== Trpm7 Transient receptor potential cation channel subfamily M member 7 in Mus musculus ==

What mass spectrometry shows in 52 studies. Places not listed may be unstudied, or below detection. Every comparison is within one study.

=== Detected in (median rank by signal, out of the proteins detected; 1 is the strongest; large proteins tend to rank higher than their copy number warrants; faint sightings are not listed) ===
sperm | no. 1100 of 2700 (1 study)
fetal liver HSPCs | no. 1300 of 3300 (1 study)
osteoclasts | no. 1500 of 3400 (1 study)
mini-oocytes | no. 2600 of 6000 (1 study)
lung fibroblasts | no. 3000 of 7100 (1 study)
cortical GFP-negative cells | no. 2600 of 4700 (1 study)
embryonic fibroblasts | no. 3500 of 7800 (2 studies, 2500 to 4500)
full-grown oocytes | no. 2800 of 4200 (1 study)
MH22a cells | no. 3400 of 6300 (1 study)
spermatocytes | no. 3600 of 7000 (1 study)
IMG microglial cells | no. 3800 of 7800 (2 studies, 2300 to 5400)
spinal cord | no. 3700 of 6900 (1 study)
glomeruli | no. 4500 of 9700 (1 study)
blood myeloid cells | no. 3600 of 6000 (1 study)
CD4+ T cells | no. 3900 of 7100 (1 study)
NIH-3T3 cells | no. 4200 of 6800 (1 study)
MIN6 cells | no. 4800 of 8300 (1 study)
fibroblasts | no. 4800 of 7900 (1 study)
immortalized bone marrow-derived macrophages | no. 4300 of 6300 (1 study)
B16-F10 cells | no. 4700 of 7400 (1 study)
Hepa 1-6 cells | no. 4800 of 7800 (1 study)
liver | no. 4800 of 7400 (3 studies, 1600 to 6400)
spermatogonia | no. 4800 of 7300 (1 study)
C2C12 cells | no. 4900 of 7200 (1 study)
ML-1 cells | no. 4800 of 7000 (1 study)
CD8+ T cells | no. 5100 of 7700 (1 study)
kidney | no. 6000 of 11000 (1 study)
colon epithelial cells | no. 5300 of 7700 (1 study)
subcutaneous adipose tissue | no. 5600 of 8700 (1 study)
kidney glomerulus | no. 5700 of 8800 (1 study)
brain | no. 6100 of 9700 (2 studies, 5500 to 6700)
visceral adipose tissue | no. 5800 of 8700 (1 study)
spinal cord macrophages | no. 5800 of 8400 (1 study)
hepatoma cells | no. 5900 of 8600 (1 study)

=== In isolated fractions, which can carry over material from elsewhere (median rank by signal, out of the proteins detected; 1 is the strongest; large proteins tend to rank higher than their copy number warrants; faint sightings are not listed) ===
neocortex, polysomes | no. 480 of 2000 (1 study)

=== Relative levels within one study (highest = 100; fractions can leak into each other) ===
fractions of 4T1 cells: blebbisomes 100, motile vesicles 89, 2800 g pellet 57, large extracellular vesicles 35, down to small extracellular vesicles 27

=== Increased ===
postnatal day 5 vs day 2, in oocytes isolated from mouse ovaries: 6.3-fold (n=6)

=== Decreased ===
day 3 vs day 0 of reprogramming, wild-type, in mouse embryonic fibroblasts and early iPSC colonies during reprogramming with Yamanaka factors: 2.7-fold (n=3)
IgE and IL-33 vs untreated, in cultured primary mouse mast cells: 1.8-fold (n=4)
IgE, IL-4 and IL-33 vs untreated, in cultured primary mouse mast cells: 1.6-fold (n=4)
low arginine vs normal arginine medium, both with DMSO, in mouse MBEC4 brain microvascular endothelial cells: 1.8-fold (n=3)
early pachytene vs zygotene spermatocytes, in sorted male germ cells from mouse testis: 1.7-fold (n=3)

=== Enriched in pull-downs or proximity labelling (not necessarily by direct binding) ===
PSD95 intrabody-TurboID vs control TurboID, in biotinylated proteins captured from hippocampal CA1 pyramidal neurons of mice: 2.7-fold (n=4)

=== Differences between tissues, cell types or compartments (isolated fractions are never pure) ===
MoVes vs small EVs, in extracellular vesicles from mouse 4T1 breast cancer cells: 3.7-fold higher (n=3)
MoVes vs large EVs, in extracellular vesicles from mouse 4T1 breast cancer cells: 2.2-fold higher (n=3)

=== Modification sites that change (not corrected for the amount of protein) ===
S1269 phosphorylation (Q923J1): TrkC D240A;D242A knock-in vs wild type, in hippocampus of 4-week-old mice: 1.5-fold higher (n=4)
S1292 phosphorylation (Q923J1): insulin (100 nM, 10 min) vs no insulin, in MPQ-treated cells, in mouse 3T3-L1 adipocytes differentiated in culture: quantified only in MPQ insulin (n=4)
S1292 phosphorylation (Q923J1): chronic insulin vs untreated, both insulin-stimulated, in mouse 3T3-L1 adipocytes differentiated in culture: 1.9-fold lower (n=4)
S1299 phosphorylation (Q923J1): ruxolitinib and EPO vs EPO alone, wild-type JAK2, in mouse Ba/F3 pro-B cells expressing JAK2: 11-fold higher (n=4)
S1300 phosphorylation (Q923J1): chronic insulin vs untreated, both insulin-stimulated, in mouse 3T3-L1 adipocytes differentiated in culture: 1.8-fold lower (n=4)
S1300 phosphorylation (Q923J1): dexamethasone vs untreated, both unstimulated, in mouse 3T3-L1 adipocytes differentiated in culture: 1.7-fold lower (n=4)
S1300 phosphorylation (Q923J1): TNF vs untreated, both unstimulated, in mouse 3T3-L1 adipocytes differentiated in culture: 2.6-fold lower (n=4)
S1300 phosphorylation (Q923J1): antimycin A vs untreated, both unstimulated, in mouse 3T3-L1 adipocytes differentiated in culture: 2-fold lower (n=4)
S1300 phosphorylation (Q923J1): ruxolitinib and EPO vs EPO alone, wild-type JAK2, in mouse Ba/F3 pro-B cells expressing JAK2: quantified only in WT EPO (n=4)
S1300 phosphorylation (Q923J1): MEK inhibitor vs DMSO, in mouse Ba/F3 pro-B cells expressing JAK2 V617F: quantified only in MEK inhibitor (n=4)
S1300 phosphorylation (Q923J1): quizartinib (24 h) vs untreated, in mouse Ba/F3 cells expressing FLT3-ITD with the insertion in the juxtamembrane domain: 1.8-fold higher (n=4)
S1360 phosphorylation (Q923J1): ruxolitinib and EPO vs EPO alone, wild-type JAK2, in mouse Ba/F3 pro-B cells expressing JAK2: 2.4-fold higher (n=4)
S1386 phosphorylation (Q923J1): chronic insulin vs untreated, both insulin-stimulated, in mouse 3T3-L1 adipocytes differentiated in culture: 2.5-fold lower (n=4)
S1386 phosphorylation (Q923J1): dexamethasone vs untreated, both insulin-stimulated, in mouse 3T3-L1 adipocytes differentiated in culture: 2.2-fold lower (n=4)
S1386 phosphorylation (Q923J1): JAK2 V617F vs wild-type JAK2, both untreated, in mouse Ba/F3 pro-B cells expressing JAK2: 2.9-fold higher (n=4)
S1403 phosphorylation (Q923J1): etoposide (0.5 µM, 4 h) vs untreated, in mouse embryonic stem cells grown in SILAC medium: 1.7-fold higher (n=2)
S1403 phosphorylation (Q923J1): day 3 vs day 1 after plating, Erk1 R84H, in mouse NIH3T3 cell clones stably expressing human Erk1: 8.4-fold lower (n=3)
S1498 phosphorylation (Q923J1): 30 min of epiblast-like cell induction vs untreated, in mouse embryonic stem cells (E14TG2a) differentiated towards epiblast-like cells: quantified only in 30 min (n=4)
S1502 phosphorylation (Q923J1): chronic insulin vs untreated, both insulin-stimulated, in mouse 3T3-L1 adipocytes differentiated in culture: 3.1-fold lower (n=4)
S1502 phosphorylation (Q923J1): Ybx1 shRNA knockdown vs non-targeting shRNA, in mouse Ba/F3 pro-B cells expressing JAK2 V617F: 1.6-fold lower (n=4)
S1502 phosphorylation (Q923J1): 4OHT induction of cRAF-ErT2 (2 h) vs non-induced, both with DMSO, in Erk1-knockout, Erk2-null mouse embryonic stem cells expressing analogue-sensitive Erk2 Q103A and inducible cRAF-ErT2: 1.7-fold higher (n=3)
S1502 phosphorylation (Q923J1): Fgfr2 lacking exon 18 vs full-length Fgfr2, in mouse NMuMG mammary epithelial cells stably expressing the indicated construct: 1.5-fold higher (n=4)
S1849 phosphorylation (Q923J1): insulin stimulation vs no insulin, both untreated, in 3T3-L1 adipocytes differentiated in culture from fibroblasts: 2-fold lower (n=4)
S1858 phosphorylation (Q923J1): JAK2 V617F vs wild-type JAK2, both untreated, in mouse Ba/F3 pro-B cells expressing JAK2: 1.7-fold lower (n=4)
S1858 phosphorylation (Q923J1): ruxolitinib and EPO vs EPO alone, wild-type JAK2, in mouse Ba/F3 pro-B cells expressing JAK2: 1.9-fold lower (n=4)
S554 phosphorylation (Q923J1): insulin (100 nM, 10 min) vs no insulin, in MPQ-treated cells, in mouse 3T3-L1 adipocytes differentiated in culture: 3.2-fold lower (n=4)
S824 phosphorylation (Q923J1): human ULK1 re-expression vs vector control, both starved in HBSS, in ULK1/ULK2 double knockout mouse embryonic fibroblasts: 2.8-fold higher (n=5)
T1466 phosphorylation (Q923J1): LY2090314 (100 nM, 20 min) vs DMSO, in mouse 3T3-L1 adipocytes differentiated in culture: 1.6-fold lower (n=4)
T555 phosphorylation (Q923J1): Ybx1 shRNA knockdown vs non-targeting shRNA, in mouse Ba/F3 pro-B cells expressing JAK2 V617F: 1.9-fold higher (n=4)
T555 phosphorylation (Q923J1): quizartinib (24 h) vs untreated, in mouse Ba/F3 cells expressing FLT3-ITD with the insertion in the juxtamembrane domain: 2.4-fold higher (n=4)